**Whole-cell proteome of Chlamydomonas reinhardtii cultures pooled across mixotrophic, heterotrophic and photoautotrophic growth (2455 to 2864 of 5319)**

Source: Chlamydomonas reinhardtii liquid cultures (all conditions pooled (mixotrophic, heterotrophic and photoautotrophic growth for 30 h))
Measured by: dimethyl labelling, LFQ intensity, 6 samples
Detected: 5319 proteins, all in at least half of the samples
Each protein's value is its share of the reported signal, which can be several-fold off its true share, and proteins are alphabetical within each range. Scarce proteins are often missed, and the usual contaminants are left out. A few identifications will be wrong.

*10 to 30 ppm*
ARSA2 (ATPase ARSA2)
CFAP300 (Cilia- and flagella-associated protein 300)
CFAP46 (Cilia- and flagella-associated protein 46)
CHLRE_01g003376v5 (DnaJ homolog subfamily C member 2)
CHLRE_01g003550v5 (Rhodanese domain-containing protein)
CHLRE_01g007651v5 (TRUD domain-containing protein)
CHLRE_01g009300v5 (WW domain-containing protein)
CHLRE_01g010650v5 (DUF3730 domain-containing protein)
CHLRE_01g012600v5 (phosphoglucomutase (alpha-D-glucose-1,6-bisphosphate-dependent))
CHLRE_01g016556v5 (Casein kinase II subunit beta)
CHLRE_01g016570v5 (non-specific serine/threonine protein kinase)
CHLRE_01g016900v5 (Uncharacterized protein)
CHLRE_01g017050v5 (Uncharacterized protein)
CHLRE_01g017400v5 (SGNH hydrolase-type esterase domain-containing protein)
CHLRE_01g020400v5 (WD40 repeat-containing protein SMU1)
CHLRE_01g027200v5 (Ubiquitin-conjugating enzyme E2 H)
CHLRE_01g028900v5 (Sulfotransferase)
CHLRE_01g029900v5 (ABC transporter domain-containing protein)
CHLRE_01g030450v5 (ubiquitinyl hydrolase 1)
CHLRE_01g030950v5 (EKC/KEOPS complex subunit CGI121)
CHLRE_01g031004v5 (C3H1-type domain-containing protein)
CHLRE_01g032450v5 (Golgi apparatus protein 1)
CHLRE_01g033400v5 (Mitochondrial import inner membrane translocase subunit)
CHLRE_01g035000v5 (Uncharacterized protein)
CHLRE_01g036400v5 (Uncharacterized protein)
CHLRE_01g038250v5 (Serine decarboxylase)
CHLRE_01g038650v5 (RRM domain-containing protein)
CHLRE_01g039900v5 (ribonuclease Z)
CHLRE_01g043450v5 (Uncharacterized protein)
CHLRE_01g044400v5 (Uncharacterized protein)
CHLRE_01g048000v5 (Uncharacterized protein)
CHLRE_01g048600v5 (Uncharacterized protein)
CHLRE_01g055400v5 (Srp40 C-terminal domain-containing protein)
CHLRE_01g061442v5 (Elongin-C)
CHLRE_02g073900v5 (Uncharacterized protein)
CHLRE_02g078966v5 (AAA+ ATPase domain-containing protein)
CHLRE_02g082450v5 (Uncharacterized protein)
CHLRE_02g083850v5 (Uncharacterized protein)
CHLRE_02g086100v5 (Uncharacterized protein)
CHLRE_02g088100v5 (Uncharacterized protein)
CHLRE_02g090400v5 (Uncharacterized protein)
CHLRE_02g090650v5 (Sec20 C-terminal domain-containing protein)
CHLRE_02g092500v5 (Upf1 domain-containing protein)
CHLRE_02g094350v5 (Importin subunit alpha)
CHLRE_02g095071v5 (Uncharacterized protein)
CHLRE_02g095101v5 (RRM domain-containing protein)
CHLRE_02g095102v5 (PX domain-containing protein)
CHLRE_02g095105v5 (Uncharacterized protein)
CHLRE_02g095110v5 (Flagellar-associated protein)
CHLRE_02g095500v5 (Uncharacterized protein)
CHLRE_02g095600v5 (Uncharacterized protein)
CHLRE_02g099800v5 (Uncharacterized protein)
CHLRE_02g103000v5 (Methyltransferase FkbM domain-containing protein)
CHLRE_02g103350v5 (Amidase domain-containing protein)
CHLRE_02g104350v5 (Thioredoxin domain-containing protein)
CHLRE_02g104951v5 (Uncharacterized protein)
CHLRE_02g105650v5 (Uncharacterized protein)
CHLRE_02g106550v5 (Survival of motor neuron-related-splicing factor 30)
CHLRE_02g107150v5 (Uncharacterized protein)
CHLRE_02g109400v5 (EIPR1-like beta-propeller domain-containing protein)
CHLRE_02g109550v5 (Homoserine dehydrogenase)
CHLRE_02g111300v5 (HNH nuclease domain-containing protein)
CHLRE_02g111700v5 (EF-hand domain-containing protein)
CHLRE_02g111800v5 (Uncharacterized protein)
CHLRE_02g112150v5 (Phospholipase B-like)
CHLRE_02g114250v5 (1,4-dihydroxy-2-naphthoyl-CoA synthase)
CHLRE_02g116250v5 (GatB/YqeY domain-containing protein)
CHLRE_02g117850v5 (ubiquitinyl hydrolase 1)
CHLRE_02g117900v5 (Uncharacterized protein)
CHLRE_02g118600v5 (Uncharacterized protein)
CHLRE_02g142126v5 (Uncharacterized protein)
CHLRE_02g143550v5 (Uncharacterized protein)
CHLRE_02g143667v5 (Plastid lipid-associated protein/fibrillin conserved domain-containing protein)
CHLRE_02g144350v5 (Small rab-related GTPase)
CHLRE_02g144500v5 (K Homology domain-containing protein)
CHLRE_03g143947v5 (SnoaL-like domain-containing protein)
CHLRE_03g144947v5 (C3H1-type domain-containing protein)
CHLRE_03g145867v5 (Uncharacterized protein)
CHLRE_03g146507v5 (serine C-palmitoyltransferase)
CHLRE_03g148250v5 (PHD-type domain-containing protein)
CHLRE_03g148950v5 (S1 motif domain-containing protein)
CHLRE_03g151200v5 (Uncharacterized protein)
CHLRE_03g151700v5 (Saposin B-type domain-containing protein)
CHLRE_03g151750v5 (Sm domain-containing protein)
CHLRE_03g155200v5 (chorismate mutase)
CHLRE_03g155300v5 (Pherophorin domain-containing protein)
CHLRE_03g156150v5 (ATP-dependent RNA helicase)
CHLRE_03g162150v5 (Uncharacterized protein)
CHLRE_03g163150v5 (ShKT domain-containing protein)
CHLRE_03g164950v5 (RRM domain-containing protein)
CHLRE_03g167051v5 (glutaminase)
CHLRE_03g168150v5 (Protein kinase domain-containing protein)
CHLRE_03g169700v5 (CR004 protein)
CHLRE_03g172200v5 (Uncharacterized protein)
CHLRE_03g174500v5 (Homeobox domain-containing protein)
CHLRE_03g176550v5 (Protein arginine N-methyltransferase)
CHLRE_03g182900v5 (Uncharacterized protein)
CHLRE_03g184500v5 (ARC6 IMS domain-containing protein)
CHLRE_03g189605v5 (Uncharacterized protein)
CHLRE_03g190400v5 (Uncharacterized protein)
CHLRE_03g196550v5 (ABM domain-containing protein)
CHLRE_03g196850v5 (U3 small nucleolar RNA-associated protein 15 C-terminal domain-containing protein)
CHLRE_03g198200v5 (1,3-beta-glucan synthase)
CHLRE_03g200650v5 (Chitinase domain-containing protein 1)
CHLRE_03g205750v5 (C-CAP/cofactor C-like domain-containing protein)
CHLRE_03g206800v5 (Major facilitator superfamily (MFS) profile domain-containing protein)
CHLRE_03g207000v5 (Uncharacterized protein)
CHLRE_04g213905v5 (RRM domain-containing protein)
CHLRE_04g213985v5 (J domain-containing protein)
CHLRE_04g214650v5 (Glycosyl transferase 48 domain-containing protein)
CHLRE_04g215350v5 (WD repeat-containing protein 75 second beta-propeller domain-containing protein)
CHLRE_04g215800v5 (Sfi1 spindle body domain-containing protein)
CHLRE_04g216100v5 (Lactoylglutathione lyase)
CHLRE_04g217955v5 (phosphoserine phosphatase)
CHLRE_04g221350v5 (OCRE domain-containing protein)
CHLRE_04g223800v5 (4a-hydroxytetrahydrobiopterin dehydratase)
CHLRE_04g226450v5 (Pre-mRNA-processing factor 17)
CHLRE_04g227350v5 (CCR4-NOT transcription complex subunit 3)
CHLRE_04g229000v5 (Inositol-pentakisphosphate 2-kinase)
CHLRE_04g229948v5 (tRNA-dihydrouridine(47) synthase [NAD(P)(+)])
CHLRE_05g234050v5 (Uncharacterized protein)
CHLRE_05g237000v5 (Methionine aminopeptidase)
CHLRE_05g238322v5 (tryptophan--tRNA ligase)
CHLRE_05g240800v5 (Uncharacterized protein)
CHLRE_05g241650v5 (acylaminoacyl-peptidase)
CHLRE_05g244901v5 (Mitochondrial putative NADH:ubiquinone oxidoreductase 6.5 kDa subunit)
CHLRE_06g257850v5 (Protein phosphatase)
CHLRE_06g258226v5 (Glycoside hydrolase family 42 N-terminal domain-containing protein)
CHLRE_06g265100v5 (ABC transporter domain-containing protein)
CHLRE_06g268450v5 (Uncharacterized protein)
CHLRE_06g271200v5 (Rhodanese domain-containing protein)
CHLRE_06g274400v5 (Alpha N-terminal protein methyltransferase 1)
CHLRE_06g276001v5 (Uncharacterized protein)
CHLRE_06g278143v5 (NAD-dependent epimerase/dehydratase domain-containing protein)
CHLRE_06g278196v5 (MaoC-like domain-containing protein)
CHLRE_06g280900v5 (Golgi SNAP receptor complex member 1)
CHLRE_06g282150v5 (molybdopterin molybdotransferase)
CHLRE_06g283400v5 (Sucrose phosphatase-like domain-containing protein)
CHLRE_06g283800v5 (Uncharacterized protein)
CHLRE_06g286600v5 (Probable ubiquitin carboxyl-terminal hydrolase MINDY-4)
CHLRE_06g289950v5 (Uncharacterized protein)
CHLRE_06g290100v5 (Syntaxin 6)
CHLRE_06g290900v5 (CH-like domain-containing protein)
CHLRE_06g291550v5 (Uncharacterized protein)
CHLRE_06g291850v5 (Uncharacterized protein)
CHLRE_06g292100v5 (Uncharacterized protein)
CHLRE_06g293250v5 (C-CAP/cofactor C-like domain-containing protein)
CHLRE_06g294050v5 (SMCHD1 ribosomal S5 domain-containing protein)
CHLRE_06g295150v5 (Integral membrane bound transporter domain-containing protein)
CHLRE_06g299800v5 (AMP-dependent synthetase/ligase domain-containing protein)
CHLRE_06g302600v5 (VHS domain-containing protein)
CHLRE_06g303400v5 (EML-like second beta-propeller domain-containing protein)
CHLRE_06g309717v5 (Fe-S metabolism associated domain-containing protein)
CHLRE_07g313122v5 (Probable glutamyl endopeptidase, chloroplastic)
CHLRE_07g313302v5 (DNA-directed RNA polymerases I and III subunit RPAC1)
CHLRE_07g320150v5 (Uncharacterized protein)
CHLRE_07g321550v5 (BZIP domain-containing protein)
CHLRE_07g324050v5 (Cullin family profile domain-containing protein)
CHLRE_07g324600v5 (AP complex subunit sigma)
CHLRE_07g325450v5 (Steroid 5-alpha reductase C-terminal domain-containing protein)
CHLRE_07g325748v5 (5-oxoprolinase)
CHLRE_07g325761v5 (ABC transporter, multidrug resistance associated protein)
CHLRE_07g326100v5 (Uncharacterized protein)
CHLRE_07g328850v5 (non-specific serine/threonine protein kinase)
CHLRE_07g331250v5 (Spermatogenesis-associated protein 20-like TRX domain-containing protein)
CHLRE_07g331750v5 (Uncharacterized protein)
CHLRE_07g333150v5 (Uncharacterized protein)
CHLRE_07g334250v5 (SET domain-containing protein)
CHLRE_07g338350v5 (Iron-sulfur cluster biosynthesis family)
CHLRE_07g338900v5 (RRM domain-containing protein)
CHLRE_07g344350v5 (signal peptidase I)
CHLRE_07g348500v5 (S1 motif domain-containing protein)
CHLRE_07g350400v5 (Peptidyl-prolyl cis-trans isomerase)
CHLRE_07g351000v5 (Uncharacterized protein)
CHLRE_07g354551v5 (Abnormal spindle-like microcephaly-associated protein ASH domain-containing protein)
CHLRE_08g358549v5 (Uncharacterized protein)
CHLRE_08g358564v5 (Heterokaryon incompatibility domain-containing protein)
CHLRE_08g358900v5 (Hypoxanthine phosphoribosyltransferase)
CHLRE_08g363700v5 (Uncharacterized protein)
CHLRE_08g363874v5 (Alpha-glucan water dikinase phosphohistidine-like domain-containing protein)
CHLRE_08g364450v5 (Uncharacterized protein)
CHLRE_08g367200v5 (Uncharacterized protein)
CHLRE_08g367600v5 (Cysteine synthase)
CHLRE_08g370850v5 (UBC core domain-containing protein)
CHLRE_08g371957v5 (Raptor N-terminal CASPase-like domain-containing protein)
CHLRE_08g374800v5 (tRNA (guanine-N(7)-)-methyltransferase non-catalytic subunit)
CHLRE_08g377150v5 (Uncharacterized protein)
CHLRE_08g381516v5 (Uncharacterized protein)
CHLRE_08g382850v5 (Complex 1 LYR protein domain-containing protein)
CHLRE_08g383050v5 (AB hydrolase-1 domain-containing protein)
CHLRE_09g386113v5 (Insulin-degrading enzyme)
CHLRE_09g386550v5 (Uncharacterized protein)
CHLRE_09g387000v5 (Uncharacterized protein)
CHLRE_09g387689v5 (Flagellar associated protein)
CHLRE_09g389023v5 (Uncharacterized protein)
CHLRE_09g389450v5 (RING-type E3 ubiquitin transferase)
CHLRE_09g390282v5 (Uncharacterized protein)
CHLRE_09g390300v5 (Protein kinase domain-containing protein)
CHLRE_09g391450v5 (Uncharacterized protein)
CHLRE_09g393650v5 (Protein kinase domain-containing protein)
CHLRE_09g395600v5 (Uncharacterized protein)
CHLRE_09g395769v5 (Uncharacterized protein)
CHLRE_09g395917v5 (N-acetyltransferase domain-containing protein)
CHLRE_09g396100v5 (Pherophorin domain-containing protein)
CHLRE_09g396624v5 (RING-type domain-containing protein)
CHLRE_09g397512v5 (Nucleotide exchange factor Fes1 domain-containing protein)
CHLRE_09g397900v5 (Cleft lip and palate associated transmembrane protein)
CHLRE_09g398850v5 (FGFR1 oncogene partner (FOP) N-terminal dimerisation domain-containing protein)
CHLRE_09g398993v5 (4-hydroxyphenylpyruvate dioxygenase)
CHLRE_09g399589v5 (Proteasome assembly chaperone 2)
CHLRE_09g400627v5 (Coenzyme Q-binding protein COQ10 START domain-containing protein)
CHLRE_09g400960v5 (Glycosyltransferase)
CHLRE_09g401100v5 (TLC domain-containing protein)
CHLRE_09g401701v5 (Uncharacterized protein)
CHLRE_09g401900v5 (VWFA domain-containing protein)
CHLRE_09g402750v5 (Conserved oligomeric Golgi complex subunit 2)
CHLRE_09g403145v5 (Uncharacterized protein)
CHLRE_09g404500v5 (Sfi1 spindle body domain-containing protein)
CHLRE_09g406600v5 (Uncharacterized protein)
CHLRE_09g406983v5 (CobW C-terminal domain-containing protein)
CHLRE_09g415300v5 (Glycosyl transferase CAP10 domain-containing protein)
CHLRE_09g416250v5 (Myosin motor domain-containing protein)
CHLRE_10g417500v5 (peptidylprolyl isomerase)
CHLRE_10g417950v5 (Ribosome biogenesis protein BOP1 homolog)
CHLRE_10g421850v5 (AD domain-containing protein)
CHLRE_10g422150v5 (Lysosomal Pro-X carboxypeptidase)
CHLRE_10g422300v5 (thioredoxin-dependent peroxiredoxin)
CHLRE_10g424850v5 (Uncharacterized protein)
CHLRE_10g424900v5 (Fe2OG dioxygenase domain-containing protein)
CHLRE_10g427150v5 (Pre-mRNA-splicing factor ISY1)
CHLRE_10g428850v5 (Dynein light chain 9)
CHLRE_10g430000v5 (Uncharacterized protein)
CHLRE_10g430700v5 (Uncharacterized protein)
CHLRE_10g431950v5 (Protein kinase domain-containing protein)
CHLRE_10g433400v5 (Mitochondrial pyruvate carrier)
CHLRE_10g439350v5 (Uncharacterized protein)
CHLRE_10g441500v5 (Ubiquitin thioesterase)
CHLRE_10g442400v5 (G10 protein)
CHLRE_10g445600v5 (Bms1-type G domain-containing protein)
CHLRE_10g446000v5 (C2 NT-type domain-containing protein)
CHLRE_10g446900v5 (Uncharacterized protein)
CHLRE_10g448650v5 (DAGKc domain-containing protein)
CHLRE_10g450450v5 (Uncharacterized protein)
CHLRE_10g463150v5 (Uncharacterized protein)
CHLRE_10g464600v5 (EF-hand domain-containing protein)
CHLRE_10g466250v5 (Small-subunit processome Utp21 domain-containing protein)
CHLRE_11g467590v5 (Uncharacterized protein)
CHLRE_11g467610v5 (GB1/RHD3-type G domain-containing protein)
CHLRE_11g467725v5 (Uncharacterized protein)
CHLRE_11g467769v5 (Uncharacterized protein)
CHLRE_11g468350v5 (FAD-binding domain-containing protein)
CHLRE_11g468377v5 (Uncharacterized protein)
CHLRE_11g474800v5 (Ornithine aminotransferase)
CHLRE_11g478100v5 (SnoaL-like domain-containing protein)
CHLRE_11g478128v5 (ABC transporter domain-containing protein)
CHLRE_11g480950v5 (HMG box domain-containing protein)
CHLRE_11g482600v5 (Uncharacterized protein)
CHLRE_12g484350v5 (CBS domain-containing protein)
CHLRE_12g486209v5 (J domain-containing protein)
CHLRE_12g487850v5 (Arf)
CHLRE_12g490850v5 (Importin N-terminal domain-containing protein)
CHLRE_12g492700v5 (FAS1 domain-containing protein)
CHLRE_12g495750v5 (Uncharacterized protein)
CHLRE_12g500650v5 (RNB domain-containing protein)
CHLRE_12g504150v5 (Scaffold protein Nfu/NifU N-terminal domain-containing protein)
CHLRE_12g505950v5 (Mitochondrial import inner membrane translocase subunit TIM50)
CHLRE_12g510000v5 (Uncharacterized protein)
CHLRE_12g510900v5 (Uncharacterized protein)
CHLRE_12g511100v5 (Tim44-like domain-containing protein)
CHLRE_12g515050v5 (Uncharacterized protein)
CHLRE_12g515150v5 (MICOS complex subunit MIC10)
CHLRE_12g517000v5 (Protein kinase domain-containing protein)
CHLRE_12g518900v5 (NADP-dependent oxidoreductase domain-containing protein)
CHLRE_12g520650v5 (Tubby C-terminal domain-containing protein)
CHLRE_12g524500v5 (Rubisco LSMT substrate-binding domain-containing protein)
CHLRE_12g524600v5 (AB hydrolase-1 domain-containing protein)
CHLRE_12g525500v5 (Gamma-tubulin complex component)
CHLRE_12g529050v5 (Uncharacterized protein)
CHLRE_12g529450v5 (Dynamin-type G domain-containing protein)
CHLRE_12g530850v5 (Uncharacterized protein)
CHLRE_12g534400v5 (Cupin domain-containing protein)
CHLRE_12g535900v5 (Uncharacterized protein)
CHLRE_12g540400v5 (Uncharacterized protein)
CHLRE_12g540650v5 (ABC transporter domain-containing protein)
CHLRE_12g541250v5 (Uncharacterized protein)
CHLRE_12g542300v5 (Uncharacterized protein)
CHLRE_12g543100v5 (tRNA (adenine(58)-N(1))-methyltransferase non-catalytic subunit TRM6)
CHLRE_12g545300v5 (ENTH domain-containing protein)
CHLRE_12g546400v5 (Dynein light chain roadblock)
CHLRE_12g547651v5 (Uncharacterized protein)
CHLRE_12g549800v5 (non-specific serine/threonine protein kinase)
CHLRE_12g550700v5 (phosphoribosylglycinamide formyltransferase 1)
CHLRE_12g550702v5 (Cyanobacterial aminoacyl-tRNA synthetase CAAD domain-containing protein)
CHLRE_12g558250v5 (V-SNARE coiled-coil homology domain-containing protein)
CHLRE_12g559350v5 (Oxidoreductase)
CHLRE_12g560800v5 (Peptidase M20 dimerisation domain-containing protein)
CHLRE_13g561800v5 (C2 domain-containing protein)
CHLRE_13g564950v5 (Elongation factor Tu, chloroplastic)
CHLRE_13g565650v5 (Uncharacterized protein)
CHLRE_13g566050v5 (Small nuclear ribonucleoprotein G)
CHLRE_13g567650v5 (Lysosomal Pro-X carboxypeptidase)
CHLRE_13g573450v5 (Uncharacterized protein)
CHLRE_13g575250v5 (Protein MON2 homolog)
CHLRE_13g575701v5 (Uncharacterized protein)
CHLRE_13g577950v5 (Charged multivesicular body protein 5)
CHLRE_13g579566v5 (Carbohydrate binding module family 25 domain-containing protein)
CHLRE_13g582350v5 (Ubiquitin-like modifier-activating enzyme 5)
CHLRE_13g587100v5 (Uncharacterized protein)
CHLRE_13g588550v5 (Uncharacterized protein)
CHLRE_13g589250v5 (DUF155 domain-containing protein)
CHLRE_13g589870v5 (Calcineurin-like phosphoesterase domain-containing protein)
CHLRE_13g591851v5 (Transmembrane protein)
CHLRE_13g604150v5 (Uncharacterized protein)
CHLRE_13g606050v5 (Tyrosine--tRNA ligase)
CHLRE_14g609030v5 (CN hydrolase domain-containing protein)
CHLRE_14g611100v5 (Uncharacterized protein)
CHLRE_14g611200v5 (Uncharacterized protein)
CHLRE_14g613350v5 (Ubiquitin fusion degradation protein)
CHLRE_14g614350v5 (Uncharacterized protein)
CHLRE_14g616250v5 (Coenzyme Q-binding protein COQ10 START domain-containing protein)
CHLRE_14g620300v5 (anthranilate synthase)
CHLRE_14g624350v5 (Cyanobacterial-type MPBQ/MSBQ methyltransferase)
CHLRE_14g625550v5 (Flagellar associated protein)
CHLRE_14g625650v5 (Uncharacterized protein)
CHLRE_14g629300v5 (ubiquitinyl hydrolase 1)
CHLRE_14g629750v5 (Malic enzyme)
CHLRE_14g632050v5 (C2 domain-containing protein)
CHLRE_16g650800v5 (Mitochondrial import inner membrane translocase subunit)
CHLRE_16g656500v5 (Phospholipid-transporting ATPase)
CHLRE_16g659400v5 (non-specific serine/threonine protein kinase)
CHLRE_16g659900v5 (Uncharacterized protein)
CHLRE_16g660390v5 (Sulfotransferase domain-containing protein)
CHLRE_16g662250v5 (VPS10 domain-containing protein)
CHLRE_16g662550v5 (Ubiquitin-like domain-containing protein)
CHLRE_16g662800v5 (Uncharacterized protein)
CHLRE_16g663100v5 (UDP-N-acetylglucosamine--dolichyl-phosphate N-acetylglucosaminephosphotransferase)
CHLRE_16g666301v5 (40S ribosomal protein S30)
CHLRE_16g668350v5 (Uncharacterized protein)
CHLRE_16g670617v5 (Uncharacterized protein)
CHLRE_16g670800v5 (Tubulin-specific chaperone A)
CHLRE_16g672200v5 (DUF4378 domain-containing protein)
CHLRE_16g673700v5 (Bms1-type G domain-containing protein)
CHLRE_16g674050v5 (Enoyl reductase (ER) domain-containing protein)
CHLRE_16g676533v5 (EGF-like domain-containing protein)
CHLRE_16g677205v5 (Alpha-2-macroglobulin domain-containing protein)
CHLRE_16g679900v5 (Uncharacterized protein)
CHLRE_16g680450v5 (DUF7906 domain-containing protein)
CHLRE_16g681900v5 (CpSecY)
CHLRE_16g683371v5 (ornithine decarboxylase)
CHLRE_16g684100v5 (Uncharacterized protein)
CHLRE_16g684650v5 (Uncharacterized protein)
CHLRE_16g687294v5 (Ferredoxin thioredoxin reductase alpha chain domain-containing protein)
CHLRE_16g689311v5 (Uncharacterized protein)
CHLRE_16g689535v5 (C3H1-type domain-containing protein)
CHLRE_16g690000v5 (Hydroxyproline O-arabinosyltransferase-like domain-containing protein)
CHLRE_16g691440v5 (Cilia- and flagella-associated protein 43)
CHLRE_16g691552v5 (NADH:ubiquinone reductase (non-electrogenic))
CHLRE_16g692400v5 (Uncharacterized protein)
CHLRE_16g695300v5 (THO complex subunit 1)
CHLRE_16g695450v5 (RRM domain-containing protein)
CHLRE_17g696350v5 (Uncharacterized protein)
CHLRE_17g697350v5 (Pre-mRNA-splicing factor SPF27)
CHLRE_17g705550v5 (THO complex subunit 5)
CHLRE_17g705850v5 (PUA domain-containing protein)
CHLRE_17g707100v5 (Uncharacterized protein)
CHLRE_17g708250v5 (Uncharacterized protein)
CHLRE_17g710800v5 (NIF system FeS cluster assembly NifU C-terminal domain-containing protein)
CHLRE_17g712600v5 (Protein kinase domain-containing protein)
CHLRE_17g716400v5 (ZN622/Rei1/Reh1 zinc finger C2H2-type domain-containing protein)
CHLRE_17g717150v5 (Cilia- and flagella-associated protein 263)
CHLRE_17g718850v5 (Replication protein A subunit)
CHLRE_17g719500v5 (Amine oxidase domain-containing protein)
CHLRE_17g721600v5 (USP domain-containing protein)
CHLRE_17g721900v5 (Conserved oligomeric Golgi complex subunit 5)
CHLRE_17g722800v5 (Uncharacterized protein)
CHLRE_17g723900v5 (Uncharacterized protein)
CHLRE_17g728950v5 (CMP/dCMP-type deaminase domain-containing protein)
CHLRE_17g729250v5 (MIF4G domain-containing protein)
CHLRE_17g731200v5 (Uncharacterized protein)
CHLRE_17g731350v5 (Uncharacterized protein)
CHLRE_17g733950v5 (Endonuclease/exonuclease/phosphatase domain-containing protein)
CHLRE_17g737100v5 (Meiosis-specific nuclear structural protein 1)
CHLRE_17g740000v5 (MYND-type domain-containing protein)
CHLRE_17g746547v5 (BZIP domain-containing protein)
CHLRE_24g755347v5 (RNA helicase)
CHLRE_36g759747v5 (Uncharacterized protein)
Cre01.g010000.t1.2
Cre02.g084300.t1.2
Cre02.g106400.t1.1
Cre03.g183200.t1.2
Cre03.g199800.t1.1
Cre06.g251800.t1.2
Cre06.g252700.t1.2
Cre06.g296750.t1.2
Cre07.g352550.t1.2
Cre09.g393400.t1.2
Cre09.g395950.t1.2
Cre09.g396600.t1.1
Cre10.g427600.t1.2
Cre12.g522950.t1.2
Cre13.g570600.t1.2
Cre13.g585301.t1.1
Cre13.g592500.t1.1
Cre17.g702150.t1.2
DES (Acyl-lipid omega-13 desaturase)
DRC10 (Dynein regulatory complex protein 10)
IFT25 (Intraflagellar transport protein 25)
IFT74 (Intraflagellar transport protein 74)
ODA1 (Outer dynein arm protein 1)
Q39591 (Dynein 14 kDa light chain, flagellar outer arm)